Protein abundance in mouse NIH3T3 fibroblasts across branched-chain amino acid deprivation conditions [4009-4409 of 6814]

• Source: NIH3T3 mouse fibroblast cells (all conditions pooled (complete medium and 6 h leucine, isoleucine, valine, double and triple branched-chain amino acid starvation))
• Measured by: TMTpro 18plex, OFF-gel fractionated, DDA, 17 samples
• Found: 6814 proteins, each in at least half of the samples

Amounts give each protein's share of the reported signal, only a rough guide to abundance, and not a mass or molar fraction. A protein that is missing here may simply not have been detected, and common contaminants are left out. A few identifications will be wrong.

Inactive tyrosine-protein kinase transmembrane receptor ROR1 (Ror1): 19 ppm; Vitamin K epoxide reductase complex subunit 1-like protein 1 (Vkorc1l1): 19 ppm; Disintegrin and metalloproteinase domain-containing protein 17 (Adam17): 19 ppm; Protein arginine N-methyltransferase 7 (Prmt7): 19 ppm; Arf-GAP domain and FG repeat-containing protein 2 (Agfg2): 19 ppm; SAM and SH3 domain-containing protein 1 (Sash1): 19 ppm; SUZ domain-containing protein 1 (Szrd1): 19 ppm; Syndecan-2 (Sdc2): 18 ppm; O-phosphoseryl-tRNA(Sec) selenium transferase (Sepsecs): 18 ppm; Large ribosomal subunit protein mL66 (Mrps18a): 18 ppm.
G-patch domain and KOW motifs-containing protein (Gpkow): 18 ppm; Coiled-coil domain-containing protein 137 (Ccdc137): 18 ppm; Core histone macro-H2A.2 (Macroh2a2): 18 ppm; Lysine-specific demethylase 9 (Rsbn1): 18 ppm; Kinetochore protein Spc24 (Spc24): 18 ppm; General transcription factor 3C polypeptide 5 (Gtf3c5): 18 ppm; Probable ATP-dependent RNA helicase DDX41 (Ddx41): 18 ppm; Actin-related protein 10 (Actr10): 18 ppm; Uridine-cytidine kinase 1 (Uck1): 18 ppm; Galectin-related protein (Lgalsl): 18 ppm.
Chloride channel CLIC-like protein 1 (Clcc1): 18 ppm; Large ribosomal subunit protein mL50 (Mrpl50): 18 ppm; DnaJ homolog subfamily C member 24 (Dnajc24): 18 ppm; Solute carrier family 15 member 4 (Slc15a4): 18 ppm; tRNA (32-2'-O)-methyltransferase regulator THADA (Thada): 18 ppm; Rho GTPase-activating protein 12 (Arhgap12): 18 ppm; Carboxylic ester hydrolase (Ces2g): 18 ppm; tRNA-splicing endonuclease subunit Sen34 (Tsen34): 18 ppm; Propionyl-CoA carboxylase beta chain, mitochondrial (Pccb): 18 ppm; Ras-related protein Rab-4B (Rab4b): 18 ppm.
Cell division control protein 45 homolog (Cdc45): 18 ppm; Protocadherin 7 (Pcdh7): 18 ppm; Serine hydrolase BPHL (Bphl): 18 ppm; Solute carrier family 35 member F6 (Slc35f6): 18 ppm; Adenylyltransferase and sulfurtransferase MOCS3 (Mocs3): 18 ppm; AT-rich interactive domain-containing protein 2 (Arid2): 18 ppm; BMP-2-inducible protein kinase (Bmp2k): 18 ppm; Phosphorylase b kinase regulatory subunit (Phka1): 18 ppm; RNA polymerase-associated protein LEO1 (Leo1): 18 ppm; DNA polymerase beta (Polb): 18 ppm.
Protein SAAL1 (Saal1): 18 ppm; BH3-interacting domain death agonist (Bid): 18 ppm; Platelet-derived growth factor receptor alpha (Pdgfra): 18 ppm; Intraflagellar transport protein 172 homolog (Ift172): 18 ppm; Insulin receptor substrate 1 (Irs1): 18 ppm; Uncharacterized protein KIAA2013 (Kiaa2013): 18 ppm; Transcriptional regulator QRICH1 (Qrich1): 18 ppm; non-specific serine/threonine protein kinase (Mark2): 18 ppm; Serine/threonine-protein kinase SMG1 (Smg1): 18 ppm; 2-hydroxyacyl-CoA lyase 2 (Ilvbl): 18 ppm.
RNA-binding protein 12B-A (Rbm12b1): 18 ppm; Predicted gene 14326 (Gm14326): 18 ppm; Plasminogen receptor (KT) (Plgrkt): 18 ppm; Exopolyphosphatase PRUNE1 (Prune1): 18 ppm; Carboxypeptidase E (Cpe): 18 ppm; Tubulin-specific chaperone E (Tbce): 18 ppm; C-Maf-inducing protein (Cmip): 18 ppm; Cytosolic iron-sulfur assembly component 2B (Ciao2b): 18 ppm; Dihydroorotate dehydrogenase (quinone), mitochondrial (Dhodh): 18 ppm; Procollagen C-endopeptidase enhancer 1 (Pcolce): 18 ppm.
17S U2 SnRNP complex component HTATSF1 (Htatsf1): 18 ppm; G-protein coupled receptor-associated protein LMBRD2 (Lmbrd2): 18 ppm; Uncharacterized protein KIAA1143 homolog (Q8K039): 18 ppm; Polypeptide N-acetylgalactosaminyltransferase 13 (Galnt13): 18 ppm; Kinesin heavy chain isoform 5A (Kif5a): 18 ppm; General transcription factor IIE subunit 1 (Gtf2e1): 18 ppm; Surfeit locus protein 2 (Surf2): 18 ppm; Low-density lipoprotein receptor-related protein 10 (Lrp10): 18 ppm; N-acylneuraminate-9-phosphatase (Nanp): 18 ppm; Microtubule nucleation factor SSNA1 (Ssna1): 18 ppm.
Kinesin-like protein KIF3A (Kif3a): 18 ppm; GrpE protein homolog 2, mitochondrial (Grpel2): 18 ppm; Stress-activated protein kinase JNK (Mapk8): 18 ppm; Coiled-coil domain-containing protein 158 (Ccdc158): 18 ppm; Alpha/beta hydrolase domain-containing protein 17B (Abhd17b): 18 ppm; DNA-directed RNA polymerase I subunit RPA34 (Polr1g): 18 ppm; Endoplasmic reticulum aminopeptidase 1 (Erap1): 18 ppm; MICOS complex subunit Mic26 (Apoo): 18 ppm; Threonine--tRNA ligase 2, cytoplasmic (Tars3): 18 ppm; Microfibril-associated glycoprotein 3 (Mfap3): 17 ppm.
Formin-binding protein 1 (Fnbp1): 17 ppm; Transmembrane protein 209 (Tmem209): 17 ppm; Condensin-2 complex subunit H2 (Ncaph2): 17 ppm; Mitotic checkpoint serine/threonine-protein kinase BUB1 (Bub1): 17 ppm; Protein RER1 (Rer1): 17 ppm; 39S ribosomal protein L2, mitochondrial (Mrpl2): 17 ppm; Microprocessor complex subunit DGCR8 (Dgcr8): 17 ppm; NAD-dependent protein deacetylase sirtuin-1 (Sirt1): 17 ppm; Interleukin-1 receptor-associated kinase 4 (Irak4): 17 ppm; Protein FMC1 homolog (Fmc1): 17 ppm.
Zinc transporter (Slc30a5): 17 ppm; Ubiquitin-conjugating enzyme E2 A (Ube2a): 17 ppm; Phosphatidate phosphatase LPIN2 (Lpin2): 17 ppm; Cyclic AMP-dependent transcription factor ATF-1 (Atf1): 17 ppm; Lysine-specific demethylase 2B (Kdm2b): 17 ppm; Ubiquitin-conjugating enzyme E2 G1 (Ube2g1): 17 ppm; 45 kDa calcium-binding protein (Sdf4): 17 ppm; Mothers against decapentaplegic homolog 1 (Smad1): 17 ppm; Cyclin-dependent kinase 4 inhibitor C (Cdkn2c): 17 ppm; Beta-catenin-interacting protein 1 (Ctnnbip1): 17 ppm.
Phosphatidylinositol 4,5-bisphosphate 3-kinase catalytic subunit beta isoform (Pik3cb): 17 ppm; Tyrosine-protein kinase ABL2 (Abl2): 17 ppm; Protein phosphatase 1L (Ppm1l): 17 ppm; Obscurin-like protein 1 (Obsl1): 17 ppm; ADP-ribosylation factor-related protein 1 (Arfrp1): 17 ppm; Pigment epithelium-derived factor (Serpinf1): 17 ppm; Protein sprouty homolog 2 (Spry2): 17 ppm; NADH dehydrogenase [ubiquinone] iron-sulfur protein 4, mitochondrial (Ndufs4): 17 ppm; Fibrillin-1 (Fbn1): 17 ppm; Centrosomal protein of 131 kDa (Cep131): 17 ppm.
Alpha-ketoglutarate-dependent dioxygenase alkB homolog 3 (Alkbh3): 17 ppm; Vesicle-associated membrane protein 4 (Vamp4): 17 ppm; Actin-binding protein WASF1 (Wasf1): 17 ppm; Nesprin-1 (Syne1): 17 ppm; D-aminoacyl-tRNA deacylase 1 (Dtd1): 17 ppm; Tyrosine-protein phosphatase non-receptor type substrate 1 (Sirpa): 17 ppm; Cyclin-dependent kinase 17 (Cdk17): 17 ppm; Phospholipid-transporting ATPase (Atp9b): 17 ppm; deoxyribonuclease II (Dnase2a): 17 ppm; Multiple inositol polyphosphate phosphatase 1 (Minpp1): 17 ppm.
LIM domain-containing protein 1 (Limd1): 17 ppm; ATP-binding cassette, sub-family C (CFTR/MRP), member 4 (Abcc4): 17 ppm; Chondroitin sulfate proteoglycan 4B (Cspg4b): 17 ppm; Zinc finger, MYM domain-containing 1 (Zmym1): 17 ppm; 5-hydroxymethyl-dUMP N-hydrolase (Dnph1): 17 ppm; Polyadenylate-binding protein-interacting protein 2 (Paip2): 17 ppm; ATP-dependent DNA helicase (Recql): 17 ppm; Prostaglandin reductase-3 (Ptgr3): 17 ppm; Alpha-mannosidase 2C1 (Man2c1): 17 ppm; Lysosomal acid lipase/cholesteryl ester hydrolase (Lipa): 17 ppm.
Probable leucine--tRNA ligase, mitochondrial (Lars2): 17 ppm; VIP36-like protein (Lman2l): 17 ppm; Ribosome-releasing factor 2, mitochondrial (Gfm2): 17 ppm; Rapamycin-insensitive companion of mTOR (Rictor): 17 ppm; Nuclear receptor coactivator (Ncoa3): 17 ppm; mRNA export factor GLE1 (Gle1): 17 ppm; Fasciculation and elongation protein zeta-2 (Fez2): 17 ppm; Transcriptional enhancer factor TEF-3 (Tead4): 17 ppm; UPF3 regulator of nonsense transcripts homolog A (Yeast) (Upf3a): 17 ppm; E3 ubiquitin-protein ligase RLIM (Rlim): 17 ppm.
Cytochrome c oxidase subunit 6A1, mitochondrial (Cox6a1): 17 ppm; Chromodomain-helicase-DNA-binding protein 8 (Chd8): 17 ppm; PWWP domain-containing DNA repair factor 3A (Pwwp3a): 17 ppm; Lysophospholipid acyltransferase 7 (Mboat7): 17 ppm; Lysosomal Pro-X carboxypeptidase (Prcp): 17 ppm; Zinc finger protein 148 (Zfp148): 17 ppm; Kinase D-interacting substrate 220 (Kidins220): 17 ppm; Oxysterol-binding protein-related protein 8 (Osbpl8): 16 ppm; Cyclin-dependent kinase 2 (Cdk2): 16 ppm; Serine/threonine-protein phosphatase 6 regulatory ankyrin repeat subunit C (Ankrd52): 16 ppm.
Transcriptional adapter 3 (Tada3): 16 ppm; Mediator of RNA polymerase II transcription subunit 24 (Med24): 16 ppm; Helicase ARIP4 (Rad54l2): 16 ppm; Dolichol kinase (Dolk): 16 ppm; Malonyl-CoA-acyl carrier protein transacylase, mitochondrial (Mcat): 16 ppm; Transmembrane protein 65 (Tmem65): 16 ppm; WD repeat domain phosphoinositide-interacting protein 3 (Wdr45b): 16 ppm; Zinc transporter ZIP6 (Slc39a6): 16 ppm; Protein FAM234A (Fam234a): 16 ppm; tRNA-specific adenosine deaminase 2 (Adat2): 16 ppm.
Transmembrane protein 160 (Tmem160): 16 ppm; Regulation of nuclear pre-mRNA domain-containing protein 2 (Rprd2): 16 ppm; Tudor domain-containing protein 7 (Tdrd7): 16 ppm; AF4/FMR2 family member 4 (Aff4): 16 ppm; UV radiation resistance-associated protein (Uvrag): 16 ppm; Zinc finger and BTB domain-containing protein 7A (Zbtb7a): 16 ppm; NHS-like protein 1 (Nhsl1): 16 ppm; D-glucuronyl C5-epimerase (Glce): 16 ppm; Receptor expression-enhancing protein 6 (Reep6): 16 ppm; Protein Smaug homolog 1 (Samd4a): 16 ppm.
Peptide-methionine (R)-S-oxide reductase (Msrb3): 16 ppm; Alpha-1,3-mannosyl-glycoprotein 4-beta-N-acetylglucosaminyltransferase B (Mgat4b): 16 ppm; Transient receptor potential cation channel subfamily M member 7 (Trpm7): 16 ppm; RalA-binding protein 1 (Ralbp1): 16 ppm; Ubiquitin-conjugating enzyme E2 S (Ube2s): 16 ppm; Glucose-induced degradation protein 8 homolog (Gid8): 16 ppm; Bridge-like lipid transfer protein family member 2 (Bltp2): 16 ppm; Protein C10 (Grcc10): 16 ppm; Cullin-associated NEDD8-dissociated protein 2 (Cand2): 16 ppm; Gamma-aminobutyric acid receptor-associated protein-like 1 (Gabarapl1): 16 ppm.
WD repeat-containing protein 55 (Wdr55): 16 ppm; Zinc finger protein 281 (Znf281): 16 ppm; RUS family member 1 (Rusf1): 16 ppm; tRNA (guanine(10)-N2)-methyltransferase homolog (Trmt11): 16 ppm; Membrane-associated phosphatidylinositol transfer protein 1 (Pitpnm1): 16 ppm; Complex I intermediate-associated protein 30, mitochondrial (Ndufaf1): 16 ppm; RAS protein activator-like 2 (Rasal2): 16 ppm; Vacuolar protein sorting-associated protein 45 (Vps45): 16 ppm; Reticulocalbin-3 (Rcn3): 16 ppm; Large ribosomal subunit protein bL28m (Mrpl28): 16 ppm.
G protein-coupled receptor kinase (Grk6): 16 ppm; Helicase-like transcription factor (Hltf): 16 ppm; rRNA biogenesis protein RRP36 (Rrp36): 16 ppm; PX domain-containing protein kinase-like protein (Pxk): 16 ppm; 3-ketoacyl-CoA thiolase A, peroxisomal (Acaa1a): 16 ppm; 40S small subunit processome assembly factor 1 (Fsaf1): 16 ppm; Glucosamine 6-phosphate N-acetyltransferase (Gnpnat1): 16 ppm; Runt-related transcription factor (Runx1): 16 ppm; RAB7A-interacting MON1-CCZ1 complex subunit 1 (Rimoc1): 16 ppm; Trimethylguanosine synthase (Tgs1): 16 ppm.
Inositol 1,4,5-trisphosphate receptor-interacting protein-like 2 (Itpripl2): 16 ppm; Ubiquitin carboxyl-terminal hydrolase CYLD (Cyld): 16 ppm; E3 ubiquitin-protein ligase RNF114 (Rnf114): 16 ppm; TGF-beta receptor type-2 (Tgfbr2): 16 ppm; Plasma membrane calcium-transporting ATPase 4 (Atp2b4): 16 ppm; NAD(+) kinase (Nadk2): 16 ppm; Nuclear cap-binding protein subunit 3 (Ncbp3): 16 ppm; Induced myeloid leukemia cell differentiation protein Mcl-1 homolog (Mcl1): 16 ppm; Kelch-like protein 11 (Klhl11): 16 ppm; 72 kDa type IV collagenase (Mmp2): 16 ppm.
Calcium-regulated heat stable protein 1 (Carhsp1): 16 ppm; Tumor necrosis factor receptor type 1-associated DEATH domain protein (Tradd): 16 ppm; Succinate dehydrogenase assembly factor 2, mitochondrial (Sdhaf2): 16 ppm; Chromatin target of PRMT1 protein (Chtop): 16 ppm; Autophagy protein 5 (Atg5): 16 ppm; Protein transport protein Sec31B (Sec31b): 16 ppm; RNA-binding protein 10 (Rbm10): 16 ppm; Protein ECT2 (Ect2): 16 ppm; Chitobiosyldiphosphodolichol beta-mannosyltransferase (Alg1): 16 ppm; Transmembrane protein 126A (Tmem126a): 16 ppm.
Coiled-coil domain-containing protein 171 (Ccdc171): 16 ppm; DNA polymerase epsilon subunit 2 (Pole2): 16 ppm; Gamma-tubulin complex component 4 (Tubgcp4): 16 ppm; Lysophosphatidic acid phosphatase type 6 (Acp6): 16 ppm; Alpha-(1,6)-fucosyltransferase (Fut8): 16 ppm; Semaphorin-3A (Sema3a): 16 ppm; Retinoblastoma-associated protein (Rb1): 16 ppm; Nuclear envelope integral membrane protein 1 (Nemp1): 16 ppm; Mitochondrial import inner membrane translocase subunit TIM14 (Dnajc19): 16 ppm; Arylsulfatase B (Arsb): 15 ppm.
Protein arginine N-methyltransferase 6 (Prmt6): 15 ppm; Protein kinase C iota type (Prkci): 15 ppm; Predicted gene, EG210853 (Zfp947): 15 ppm; Activin receptor type-1 (Acvr1): 15 ppm; Rho guanine nucleotide exchange factor 17 (Arhgef17): 15 ppm; Inhibitor of nuclear factor kappa-B kinase subunit beta (Ikbkb): 15 ppm; Nuclear exosome regulator NRDE2 (Nrde2): 15 ppm; NAD-dependent protein deacetylase sirtuin-2 (Sirt2): 15 ppm; Peroxisomal acyl-coenzyme A oxidase 1 (Acox1): 15 ppm; Armadillo-like helical domain-containing protein 3 (Armh3): 15 ppm.
Tetratricopeptide repeat protein 21B (Ttc21b): 15 ppm; Glycosaminoglycan xylosylkinase (Fam20b): 15 ppm; Mediator of RNA polymerase II transcription subunit 30 (Med30): 15 ppm; Signal-induced proliferation-associated 1-like protein 1 (Sipa1l1): 15 ppm; TOX high mobility group box family member 3 (Tox3): 15 ppm; Ribulose-phosphate 3-epimerase (Rpe): 15 ppm; Pseudouridylate synthase TRUB1 (Trub1): 15 ppm; Alpha-endosulfine (Ensa): 15 ppm; F-actin-uncapping protein LRRC16A (Carmil1): 15 ppm; Protein ecdysoneless homolog (Ecd): 15 ppm.
Beta-sarcoglycan (Sgcb): 15 ppm; Probable ATP-dependent RNA helicase DDX49 (Ddx49): 15 ppm; Nuclear receptor corepressor 1 (Ncor1): 15 ppm; Separin (Espl1): 15 ppm; Son of sevenless homolog 1 (Sos1): 15 ppm; RNA polymerase II-associated protein 1 (Rpap1): 15 ppm; LIM domain only 7 (Lmo7): 15 ppm; Tetraspanin-31 (Tspan31): 15 ppm; tRNA:m(4)X modification enzyme TRM13 homolog (Trmt13): 15 ppm; Isoleucine--tRNA ligase, mitochondrial (Iars2): 15 ppm.
Myocardin-related transcription factor A (Mrtfa): 15 ppm; Ubiquinone biosynthesis protein (Coq9): 15 ppm; Vomeronasal type-1 receptor (Vmn1r69): 15 ppm; Ubiquitin carboxyl-terminal hydrolase 16 (Usp16): 15 ppm; Pyridine nucleotide-disulfide oxidoreductase domain-containing protein 1 (Pyroxd1): 15 ppm; Vacuolar protein sorting-associated protein 41 homolog (Vps41): 15 ppm; Telomerase-binding protein EST1A (Smg6): 15 ppm; Syntaxin-17 (Stx17): 15 ppm; U6 small nuclear RNA (adenine-(43)-N(6))-methyltransferase (Mettl16): 15 ppm; Immunity-related GTPase family M protein 1 (Irgm1): 15 ppm.
Cell division cycle-associated 7-like protein (Cdca7l): 15 ppm; Ras GTPase-activating protein 2 (Rasa2): 15 ppm; Fibulin-2 (Fbln2): 15 ppm; Echinoderm microtubule-associated protein-like 3 (Eml3): 15 ppm; Apoptotic protease-activating factor 1 (Apaf1): 15 ppm; Vacuolar protein sorting-associated protein 51 homolog (Vps51): 15 ppm; Numb protein (Numb): 15 ppm; tRNA N6-adenosine threonylcarbamoyltransferase (Osgep): 15 ppm; Conserved oligomeric Golgi complex subunit 1 (Cog1): 15 ppm; Ubiquitin-associated protein 1 (Ubap1): 15 ppm.
Protein EFR3 homolog A (Efr3a): 15 ppm; COMM domain-containing protein 8 (Commd8): 15 ppm; Dynein, axonemal, heavy chain 11 (Dnah11): 15 ppm; Paladin (Pald1): 15 ppm; Dual specificity protein kinase CLK4 (Clk4): 15 ppm; Large ribosomal subunit protein mL63 (Mrpl57): 15 ppm; COMM domain-containing protein 9 (Commd9): 15 ppm; Influenza virus NS1A-binding protein homolog (Ivns1abp): 15 ppm; dual-specificity kinase (Dyrk1a): 15 ppm; Bifunctional polynucleotide phosphatase/kinase (Pnkp): 15 ppm.
Molybdate-anion transporter (Mfsd5): 15 ppm; Protein Njmu-R1 (Q9CYI0): 15 ppm; Krev interaction trapped protein 1 (Krit1): 15 ppm; Ubiquitin-conjugating enzyme E2 D1 (Ube2d1): 15 ppm; Breast cancer anti-estrogen resistance protein 1 (Bcar1): 15 ppm; Diphosphoinositol polyphosphate phosphohydrolase 1 (Nudt3): 15 ppm; Geranylgeranyl transferase type-2 subunit beta (Rabggtb): 15 ppm; DNA dC->dU-editing enzyme APOBEC-3 (Apobec3): 15 ppm; Protein Wiz (Wiz): 15 ppm; Cell cycle checkpoint control protein RAD9A (Rad9a): 15 ppm.
Mediator of RNA polymerase II transcription subunit 15 (Med15): 15 ppm; Phosphatidylinositol glycan anchor biosynthesis class U protein (Pigu): 15 ppm; Pentatricopeptide repeat-containing protein 2, mitochondrial (Ptcd2): 15 ppm; MOB kinase activator 3A (Mob3a): 15 ppm; Glutamine--fructose-6-phosphate aminotransferase [isomerizing] 2 (Gfpt2): 15 ppm; Terminal nucleotidyltransferase 4B (Tent4b): 15 ppm; Mevalonate kinase (Mvk): 14 ppm; ATP-binding cassette sub-family B member 6 (Abcb6): 14 ppm; Lipid scramblase CLPTM1L (Clptm1l): 14 ppm; Calcium release-activated calcium channel protein 1 (Orai1): 14 ppm.
A disintegrin and metalloproteinase with thrombospondin motifs 1 (Adamts1): 14 ppm; Transcription initiation factor TFIID subunit 9 (Taf9): 14 ppm; Cytochrome c oxidase assembly protein COX16 homolog, mitochondrial (Gm20498): 14 ppm; Ashwin (Q922M7): 14 ppm; Actin, alpha skeletal muscle (Acta1): 14 ppm; Spermatid perinuclear RNA-binding protein (Strbp): 14 ppm; Low-density lipoprotein receptor-related protein 8 (Lrp8): 14 ppm; Protein cordon-bleu (Cobl): 14 ppm; UDP-N-acetylglucosamine--dolichyl-phosphate N-acetylglucosaminephosphotransferase (Dpagt1): 14 ppm; Arf-GAP with Rho-GAP domain, ANK repeat and PH domain-containing protein 1 (Arap1): 14 ppm.
Protein deacetylase HDAC6 (Hdac6): 14 ppm; DNA-directed RNA polymerase II subunit RPB7 (Polr2g): 14 ppm; Trafficking protein particle complex subunit 2 (Trappc2): 14 ppm; Tudor domain-containing protein 3 (Tdrd3): 14 ppm; Splicing factor, suppressor of white-apricot homolog (Sfswap): 14 ppm; YEATS domain-containing protein 4 (Yeats4): 14 ppm; Btk-PH-domain binding protein (Mllt1): 14 ppm; Stonin-1 (Ston1): 14 ppm; Large ribosomal subunit protein bL32m (Mrpl32): 14 ppm; Inhibitor of growth protein 5 (Ing5): 14 ppm.
Deoxyribose-phosphate aldolase (Dera): 14 ppm; Protein orai-2 (Orai2): 14 ppm; Mitochondrial calcium uniporter regulator 1 (Mcur1): 14 ppm; ADP-ribosylation factor 2 (Arf2): 14 ppm; Phosphatidylserine synthase 1 (Ptdss1): 14 ppm; Hamartin (Tsc1): 14 ppm; Mitochondrial transcription rescue factor 1 (Mtres1): 14 ppm; Tensin-2 (Tns2): 14 ppm; Elongator complex protein 5 (Elp5): 14 ppm; Pre-mRNA-splicing factor CWC25 homolog (Cwc25): 14 ppm.
Zinc finger homeobox protein 3 (Zfhx3): 14 ppm; E3 ubiquitin-protein ligase MARCHF5 (Marchf5): 14 ppm; WD repeat-containing protein 81 (Wdr81): 14 ppm; CST complex subunit CTC1 (Ctc1): 14 ppm; Peroxisomal membrane protein 11B (Pex11b): 14 ppm; Rho GTPase-activating protein 28 (Arhgap28): 14 ppm; NADH dehydrogenase [ubiquinone] 1 beta subcomplex subunit 8, mitochondrial (Ndufb8): 14 ppm; Zinc transporter ZIP1 (Slc39a1): 14 ppm; Telomere length regulation protein TEL2 homolog (Telo2): 14 ppm; B-cell lymphoma/leukemia 10 (Bcl10): 14 ppm.
Protein YIPF3 (Yipf3): 14 ppm; Pyruvate dehydrogenase phosphatase regulatory subunit, mitochondrial (Pdpr): 14 ppm; General transcription and DNA repair factor IIH helicase subunit XPD (Ercc2): 14 ppm; Tetraspanin-14 (Tspan14): 14 ppm; Rho GTPase-activating protein 21 (Arhgap21): 14 ppm; ER degradation-enhancing alpha-mannosidase-like protein 3 (Edem3): 14 ppm; Echinoderm microtubule-associated protein-like 1 (Eml1): 14 ppm; TIMELESS-interacting protein (Tipin): 14 ppm; Type II inositol 1,4,5-trisphosphate 5-phosphatase (Inpp5b): 14 ppm; Cleavage and polyadenylation specificity factor subunit 4 (Cpsf4): 14 ppm.
Syntaxin-3 (Stx3): 14 ppm; Zinc finger SWIM domain-containing protein 8 (Zswim8): 14 ppm; Pleckstrin homology domain-containing family G member 3 (Plekhg3): 14 ppm; HAUS augmin-like complex subunit 4 (Haus4): 14 ppm; Collagen alpha-1(V) chain (Col5a1): 14 ppm; Zinc finger FYVE domain-containing protein 16 (Zfyve16): 14 ppm; COMM domain-containing protein 6 (Commd6): 14 ppm; HCLS1-associated protein X-1 (Hax1): 14 ppm; Target of rapamycin complex subunit LST8 (Mlst8): 14 ppm; Transducin-like enhancer protein 6 (Tle6): 14 ppm.
H/ACA ribonucleoprotein complex subunit 3 (Nop10): 14 ppm; Dedicator of cytokinesis protein 11 (Dock11): 14 ppm; KH homology domain-containing protein 4 (Khdc4): 14 ppm; E2F-associated phosphoprotein (Eapp): 14 ppm; Oxaloacetate tautomerase FAHD1, mitochondrial (Fahd1): 14 ppm; TBC1 domain family member 4 (Tbc1d4): 14 ppm; Glycerol-3-phosphate acyltransferase 1, mitochondrial (Gpam): 14 ppm; Protein jagunal homolog 1 (Jagn1): 14 ppm; Serine palmitoyltransferase 1 (Sptlc1): 14 ppm; TraB domain-containing protein (Trabd): 14 ppm.
Junction-mediating and -regulatory protein (Jmy): 14 ppm; PDZ and LIM domain protein 2 (Pdlim2): 14 ppm; Pre-rRNA-processing protein TSR2 homolog (Tsr2): 14 ppm; Transcription termination factor 4, mitochondrial (Mterf4): 14 ppm; TRAF3-interacting protein 1 (Traf3ip1): 14 ppm; Transcription factor ETV6 (Etv6): 14 ppm; Ribonuclease P protein subunit p29 (Pop4): 14 ppm; Glutaredoxin-1 (Glrx): 14 ppm; Zinc finger CCHC domain-containing protein 2 (Zcchc2): 14 ppm; Delta(3,5)-Delta(2,4)-dienoyl-CoA isomerase, mitochondrial (Ech1): 14 ppm.
CCR4-NOT transcription complex subunit 11 (Cnot11): 14 ppm; N-alpha-acetyltransferase 16, NatA auxiliary subunit (Naa16): 13 ppm; Nucleolar MIF4G domain-containing protein 1 (Nom1): 13 ppm; Protein TMED8 (Tmed8): 13 ppm; Rabenosyn-5 (Rbsn): 13 ppm; Thioredoxin domain-containing protein 15 (Txndc15): 13 ppm; Cardiomyopathy-associated protein 5 (Cmya5): 13 ppm; Large ribosomal subunit protein uL24m (Mrpl24): 13 ppm; Ribose-5-phosphate isomerase (Rpia): 13 ppm; Mitochondrial import inner membrane translocase subunit Tim17-A (Timm17a): 13 ppm.
Zinc finger CCHC domain-containing protein 8 (Zcchc8): 13 ppm.